**Danio rerio timm8a (Mitochondrial import inner membrane translocase subunit Tim8 A) [Q6DEM5]**

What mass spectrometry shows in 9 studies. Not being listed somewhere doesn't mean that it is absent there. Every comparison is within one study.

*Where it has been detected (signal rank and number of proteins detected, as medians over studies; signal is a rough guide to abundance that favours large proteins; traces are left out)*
brain [rank 180 of 800 (1 study)]
endothelial cells [rank 550 of 2000 (1 study)]
ventricle [rank 930 of 5000 (1 study)]
heart [rank 580 of 1200 (1 study)]
atrium [rank 1300 of 5300 (1 study)]
retina [rank 740 of 1300 (1 study)]
embryo [rank 1400 of 3800 (1 study)]
liver [rank 1800 of 5200 (1 study)]
sperm [rank 2300 of 4700 (1 study)]
larval trunk [rank 3200 of 5700 (1 study)]